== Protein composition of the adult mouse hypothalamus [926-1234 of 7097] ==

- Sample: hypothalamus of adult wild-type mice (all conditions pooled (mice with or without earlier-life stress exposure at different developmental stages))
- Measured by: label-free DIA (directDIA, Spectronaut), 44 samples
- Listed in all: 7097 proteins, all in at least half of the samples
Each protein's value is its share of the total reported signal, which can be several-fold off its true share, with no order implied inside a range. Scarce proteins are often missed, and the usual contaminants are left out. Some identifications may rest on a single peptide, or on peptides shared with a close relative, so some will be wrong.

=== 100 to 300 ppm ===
- Abi1, Abl interactor 1
- Ablim2, Actin-binding LIM protein 2
- Acad9, Complex I assembly factor ACAD9, mitochondrial
- Acot1, Acyl-coenzyme A thioesterase 1
- Acot11, Acyl-coenzyme A thioesterase 11
- Acot9, Acyl-coenzyme A thioesterase 9, mitochondrial
- Acsl3, Fatty acid CoA ligase Acsl3
- Actn1, F-actin cross-linking protein
- Actn2, Alpha-actinin-2
- Actr3b, Actin-related protein 3B
- Acyp1, Acylphosphatase-1
- Adissp, Adipose-secreted signaling protein
- Adss2, Adenylosuccinate synthetase isozyme 2
- Afg3l2, Mitochondrial inner membrane m-AAA protease component AFG3L2
- Agap3, Arf-GAP with GTPase, ANK repeat and PH domain-containing protein 3
- Agk, Acylglycerol kinase, mitochondrial
- Agrp, Agouti-related protein
- Ahnak, AHNAK nucleoprotein
- Aifm1, Apoptosis-inducing factor 1, mitochondrial
- Aldh4a1, Delta-1-pyrroline-5-carboxylate dehydrogenase, mitochondrial
- Aldh7a1, Alpha-aminoadipic semialdehyde dehydrogenase
- Aldh9a1, 4-trimethylaminobutyraldehyde dehydrogenase
- Alg2, Alpha-1,3/1,6-mannosyltransferase ALG2
- Ampd2, AMP deaminase 2
- Anxa7, Annexin A7
- Ap1g1, AP-1 complex subunit gamma-1
- Ap3s1, AP complex subunit sigma
- Apex1, DNA repair nuclease/redox regulator APEX1
- Apmap, Adipocyte plasma membrane-associated protein
- Aqp4, Aquaporin-4
- Arcn1, Coatomer subunit delta
- Arf6, ADP-ribosylation factor 6
- Arhgap1, Rho GTPase activating protein 1
- Arpc5, Actin-related protein 2/3 complex subunit 5
- Arr3, Arrestin-C
- Asah1, Acid ceramidase
- Asns, Asparagine synthetase [glutamine-hydrolyzing]
- Ass1, Argininosuccinate synthase
- Atad3a, ATPase family AAA domain-containing protein 3A
- Baiap3, BAI1-associated protein 3
- Bdh1, D-beta-hydroxybutyrate dehydrogenase, mitochondrial
- Bsg, Basigin
- Bub3, Mitotic checkpoint protein BUB3
- Cab39, Calcium-binding protein 39
- Cadm4, Cell adhesion molecule 4
- Capza1, F-actin-capping protein subunit alpha
- Carmil2, Capping protein, Arp2/3 and myosin-I linker protein 2
- Cask, Peripheral plasma membrane protein CASK
- Cd82, CD82 antigen
- Clasp1, CLIP-associating protein 1
- Clasp2, CLIP-associating protein 2
- Clic4, Chloride intracellular channel protein 4
- Clns1a, Methylosome subunit pICln
- Clpp, ATP-dependent Clp protease proteolytic subunit, mitochondrial
- Cmpk2, UMP-CMP kinase 2, mitochondrial
- Cntnap2, Contactin associated protein-like 2
- Coasy, Bifunctional coenzyme A synthase
- Copb2, Coatomer subunit beta'
- Cops3, COP9 signalosome complex subunit 3
- Cops7a, COP9 signalosome complex subunit 7a
- Cpne1, Copine-1
- Crk, Adapter molecule crk
- Crkl, Crk-like protein
- Crym, Ketimine reductase mu-crystallin
- Cryz, Quinone oxidoreductase
- Csde1, Cold shock domain-containing protein E1
- Cspg5, Chondroitin sulfate proteoglycan 5
- Cst3, Cystatin-C
- Ctbp1, C-terminal-binding protein 1
- Ctnnb1, Catenin beta-1
- Cyfip2, Cytoplasmic FMR1-interacting protein 2
- Cygb, Cytoglobin
- Dbnl, Drebrin-like protein
- Dcaf7, DDB1- and CUL4-associated factor 7
- Dclk1, Serine/threonine-protein kinase DCLK1
- Ddb1, DNA damage-binding protein 1
- Ddx3x, ATP-dependent RNA helicase DDX3X
- Dgkb, Diacylglycerol kinase beta
- Diras2, GTP-binding protein Di-Ras2
- Dlg4, Disks large homolog 4
- Dusp3, Dual specificity protein phosphatase 3
- Echdc1, Ethylmalonyl-CoA decarboxylase
- Echs1, Enoyl-CoA hydratase, mitochondrial
- Eci2, Enoyl-CoA delta isomerase 2
- Edem1, ER degradation-enhancing alpha-mannosidase-like protein 1
- Ehd1, EH domain-containing protein 1
- Eif3c, Eukaryotic translation initiation factor 3 subunit C
- Eif3k, Eukaryotic translation initiation factor 3 subunit K
- Eif4h, Eukaryotic translation initiation factor 4H
- Elavl4, ELAV-like protein 4
- Elfn2, Protein phosphatase 1 regulatory subunit 29
- Eloc, Elongin-C
- Elp1, Elongator complex protein 1
- Enoph1, Enolase-phosphatase E1
- Eprs1, Bifunctional glutamate/proline--tRNA ligase
- Etf1, Eukaryotic peptide chain release factor subunit 1
- Fabp7, Fatty acid-binding protein, brain
- Fahd1, Oxaloacetate tautomerase FAHD1, mitochondrial
- Farp1, FERM, ARHGEF and pleckstrin domain-containing protein 1
- Fdps, Farnesyl pyrophosphate synthase
- G6pdx, Glucose-6-phosphate 1-dehydrogenase X
- Gaa, Lysosomal alpha-glucosidase
- Gabra1, Gamma-aminobutyric acid receptor subunit alpha-1
- Gabrb1, Gamma-aminobutyric acid receptor subunit beta-1
- Ganab, Neutral alpha-glucosidase AB
- Gk, Glycerol kinase
- Glrx, Glutaredoxin-1
- Glrx3, Glutaredoxin-3
- Gm49510, SH3 domain-binding protein 1
- Gnb5, Guanine nucleotide-binding protein subunit beta-5
- Gnpda1, Glucosamine-6-phosphate deaminase 1
- Gpr158, Metabotropic glycine receptor
- Gpr37l1, G-protein coupled receptor 37-like 1
- Gps1, COP9 signalosome complex subunit 1
- Grb2, Growth factor receptor-bound protein 2
- Gsk3a, Glycogen synthase kinase-3 alpha
- Gsk3b, Glycogen synthase kinase-3 beta
- Gsn, Gelsolin
- Hagh, Hydroxyacylglutathione hydrolase, mitochondrial
- Hdhd2, Haloacid dehalogenase-like hydrolase domain-containing protein 2
- Hmga1, High mobility group protein HMG-I/HMG-Y
- Hmox2, Heme oxygenase 2
- Hpcal1, Hippocalcin-like protein 1
- Hpcal4, Hippocalcin-like protein 4
- Hsd17b10, 3-hydroxyacyl-CoA dehydrogenase type-2
- Hsd17b4, Peroxisomal multifunctional enzyme type 2
- Hspa1b/Hspa1a, Heat shock 70 kDa protein 1B
- Ilf3, Interleukin enhancer-binding factor 3
- Inpp4a, Inositol polyphosphate-4-phosphatase type I A
- Ipo7, Importin-7
- Isoc1, Isochorismatase domain-containing protein 1
- Itpa, Inosine triphosphate pyrophosphatase
- Kars1, Lysine--tRNA ligase
- Kcnab2, Voltage-gated potassium channel subunit beta-2
- Kctd12, BTB/POZ domain-containing protein KCTD12
- Kiaa0513, Uncharacterized protein KIAA0513
- Kif1a, Kinesin-like protein KIF1A
- Kif5b, Kinesin-1 heavy chain
- Kif5c, Kinesin heavy chain isoform 5C
- Lamtor3, Ragulator complex protein LAMTOR3
- Lancl1, Glutathione S-transferase LANCL1
- Lap3, Cytosol aminopeptidase
- Lmna, Prelamin-A/C
- Lnpk, Endoplasmic reticulum junction formation protein lunapark
- Lrrc47, Leucine-rich repeat-containing protein 47
- Lypla2, Acyl-protein thioesterase 2
- Madd, MAP kinase-activating death domain protein
- Map2k4, Dual specificity mitogen-activated protein kinase kinase 4
- Map7d2, MAP7 domain-containing protein 2
- Mapre1, Microtubule-associated protein RP/EB family member 1
- Mat2a, S-adenosylmethionine synthase isoform type-2
- Mblac2, Acyl-coenzyme A thioesterase MBLAC2
- Mccc1, Methylcrotonoyl-CoA carboxylase subunit alpha, mitochondrial
- Mecp2, Methyl-CpG-binding protein 2
- Mgst3, Glutathione S-transferase 3, mitochondrial
- Mlec, Malectin
- Mpi, Mannose-6-phosphate isomerase
- Mtatp8, ATP synthase F(0) complex subunit 8
- Mtcl3, Microtubule cross-linking factor 3
- Nadk2, NAD kinase 2, mitochondrial
- Nae1, NEDD8-activating enzyme E1 regulatory subunit
- Naxd, ATP-dependent (S)-NAD(P)H-hydrate dehydratase
- Nceh1, Neutral cholesterol ester hydrolase 1
- Nckipsd, NCK-interacting protein with SH3 domain
- Ncs1, Neuronal calcium sensor 1
- Ndrg3, Protein NDRG3
- Ndufb10, NADH dehydrogenase [ubiquinone] 1 beta subcomplex subunit 10
- Ndufb11, NADH dehydrogenase [ubiquinone] 1 beta subcomplex subunit 11, mitochondrial
- Ndufb6, NADH dehydrogenase [ubiquinone] 1 beta subcomplex subunit 6
- Necab2, N-terminal EF-hand calcium-binding protein 2
- Nfu1, NFU1 iron-sulfur cluster scaffold homolog, mitochondrial
- Nlgn2, Neuroligin-2
- Nova1, RNA-binding protein Nova-1
- Ntrk2, BDNF/NT-3 growth factors receptor
- Nucb1, Nucleobindin-1
- Nudt2, Bis(5'-nucleosyl)-tetraphosphatase [asymmetrical]
- Ociad1, OCIA domain-containing protein 1
- Osbp, Oxysterol-binding protein 1
- Osbpl1a, Oxysterol-binding protein-related protein 1
- Oxr1, Oxidation resistance protein 1
- Pafah1b3, Platelet-activating factor acetylhydrolase IB subunit alpha1
- Pak2, Serine/threonine-protein kinase PAK 2
- Pccb, Propionyl-CoA carboxylase beta chain, mitochondrial
- Pcyox1, Prenylcysteine oxidase 1
- Pcyt2, Ethanolamine-phosphate cytidylyltransferase
- Pdap1, 28 kDa heat- and acid-stable phosphoprotein
- Pdcd6, Programmed cell death protein 6
- Pdcd6ip, Programmed cell death 6-interacting protein
- Pdk3, [Pyruvate dehydrogenase (acetyl-transferring)] kinase isozyme 3, mitochondrial
- Pex5l, PEX5-related protein
- Pfdn2, Prefoldin subunit 2
- Pgam2, Phosphoglycerate mutase 2
- Pgrmc2, Membrane-associated progesterone receptor component 2
- Phf24, PHD finger protein 24
- Phyhip, Phytanoyl-CoA hydroxylase-interacting protein
- Pip4k2a, Phosphatidylinositol 5-phosphate 4-kinase type-2 alpha
- Pip4k2b, Phosphatidylinositol 5-phosphate 4-kinase type-2 beta
- Pip5k1c, Phosphatidylinositol 4-phosphate 5-kinase type-1 gamma
- Pld3, 5'-3' exonuclease PLD3
- Plppr3, Phospholipid phosphatase-related protein type 3
- Pomgnt2, Protein O-linked-mannose beta-1,4-N-acetylglucosaminyltransferase 2
- Ppfia3, Liprin-alpha-3
- Ppm1a, Protein phosphatase 1A
- Ppp1cb, Serine/threonine-protein phosphatase PP1-beta catalytic subunit
- Ppp1r9b, Neurabin-2
- Ppp2r5d, Serine/threonine-protein phosphatase 2A 56 kDa regulatory subunit
- Prep, Prolyl endopeptidase
- Prkaca, cAMP-dependent protein kinase catalytic subunit alpha
- Prkcg, Protein kinase C gamma type
- Prkcsh, Glucosidase 2 subunit beta
- Prpsap1, Phosphoribosyl pyrophosphate synthase-associated protein 1
- Prune1, Exopolyphosphatase PRUNE1
- Psma6, Proteasome subunit alpha type-6
- Psmb4, Proteasome subunit beta type-4
- Psmb5, Proteasome subunit beta type-5
- Psmc1, 26S proteasome regulatory subunit 4
- Psmc5, 26S proteasome regulatory subunit 8
- Psmd1, 26S proteasome non-ATPase regulatory subunit 1
- Psmd2, 26S proteasome non-ATPase regulatory subunit 2
- Psmd3, 26S proteasome non-ATPase regulatory subunit 3
- Psmd5, 26S proteasome non-ATPase regulatory subunit 5
- Pspc1, Paraspeckle component 1
- Ptprd, Receptor-type tyrosine-protein phosphatase delta
- Ptprn2, Receptor-type tyrosine-protein phosphatase N2
- Q8C3W1, Uncharacterized protein C1orf198 homolog
- Rab35, Ras-related protein Rab-35
- Rap1a, Ras-related protein Rap-1A
- Rars1, Arginine--tRNA ligase, cytoplasmic
- Rasal1, RasGAP-activating-like protein 1
- Rcn1, Reticulocalbin-1
- Relch, RAB11-binding protein RELCH
- Rheb, GTP-binding protein Rheb
- Rhog, Rho-related GTP-binding protein RhoG
- Rhot1, Mitochondrial Rho GTPase 1
- Rock2, Rho-associated protein kinase
- Rogdi, Protein rogdi homolog
- Rph3a, Rabphilin-3A
- Rpl19, Large ribosomal subunit protein eL19
- Rpl27a, Large ribosomal subunit protein uL15
- Rpl28, Large ribosomal subunit protein eL28
- Rpl29, Large ribosomal subunit protein eL29
- Rpl9, Large ribosomal subunit protein uL6
- Rpn2, Dolichyl-diphosphooligosaccharide--protein glycosyltransferase subunit 2
- Rps16, Small ribosomal subunit protein uS9
- Rps28, Small ribosomal subunit protein eS28
- Rps6ka1, Ribosomal protein S6 kinase alpha-1
- Rps7, Small ribosomal subunit protein eS7
- Rsu1, Ras suppressor protein 1
- Rtcb, RNA-splicing ligase RtcB homolog
- RTRAF, RNA transcription, translation and transport factor protein
- S100b, Protein S100-B
- Sccpdh, Saccharopine dehydrogenase-like oxidoreductase
- Sdr39u1, Epimerase family protein SDR39U1
- Serpina1e, Alpha-1-antitrypsin 1-5
- Serpinb1a, Leukocyte elastase inhibitor A
- Sgsm1, Small G protein signaling modulator 1
- Sik3, Serine/threonine-protein kinase SIK3
- Slc12a2, Solute carrier family 12 member 2
- Slc17a7, Vesicular glutamate transporter 1
- Slc25a1, Tricarboxylate transport protein, mitochondrial
- Slc2a13, Proton myo-inositol cotransporter
- Slc6a17, Sodium-dependent neutral amino acid transporter SLC6A17
- Slc7a5, Large neutral amino acids transporter small subunit 1
- Snd1, Staphylococcal nuclease domain-containing protein 1
- Snrpb/Snrpn, Small nuclear ribonucleoprotein-associated protein B
- Snrpe, Small nuclear ribonucleoprotein E
- Sri, Sorcin
- Srm, Spermidine synthase
- Srr, Serine racemase
- Stam, Signal transducing adapter molecule 1
- Strap, Serine-threonine kinase receptor-associated protein
- Sult4a1, Sulfotransferase 4A1
- Syne2, Nesprin-2
- Syt2, Synaptotagmin-2
- Tbc1d24, TBC1 domain family member 24
- Tbc1d32, Protein broad-minded
- Tbcb, Tubulin-folding cofactor B
- Them4, Acyl-coenzyme A thioesterase THEM4
- Timm22, Mitochondrial import inner membrane translocase subunit Tim22
- Timm44, Mitochondrial import inner membrane translocase subunit TIM44
- Timm9, Mitochondrial import inner membrane translocase subunit Tim9
- Tln2, Talin 2
- Tmsb10, Thymosin beta-10
- Tmx4, Thioredoxin-related transmembrane protein 4
- Tollip, Toll-interacting protein
- Tomm22, Mitochondrial import receptor subunit TOM22 homolog
- Tpd52l2, Tumor protein D52-like 2
- Tpp2, Tripeptidyl-peptidase 2
- Tprg1l, Tumor protein p63-regulated gene 1-like protein
- Tpt1, Translationally-controlled tumor protein
- Trap1, Heat shock protein 75 kDa, mitochondrial
- Twf1, Twinfilin-1
- Ube2o, (E3-independent) E2 ubiquitin-conjugating enzyme UBE2O
- Ube2v1, Ubiquitin-conjugating enzyme E2 variant 1
- Ubfd1, Ubiquitin domain-containing protein UBFD1
- Uqcrq, Cytochrome b-c1 complex subunit 8
- Vars1, Valine--tRNA ligase
- Vars2, Valine--tRNA ligase, mitochondrial
- Vbp1, Prefoldin subunit 3
- Vcan, Versican core protein
- Vcl, Vinculin
- Vgf, Neurosecretory protein VGF
- Vma21, Vacuolar ATPase assembly integral membrane protein Vma21
- Vps26a, Vacuolar protein sorting-associated protein 26A
- Vwa5a, von Willebrand factor A domain-containing protein 5A
- Wasf1, Actin-binding protein WASF1
- Wbp2, WW domain-binding protein 2
- Wdr37, WD repeat-containing protein 37
- Ykt6, Synaptobrevin homolog YKT6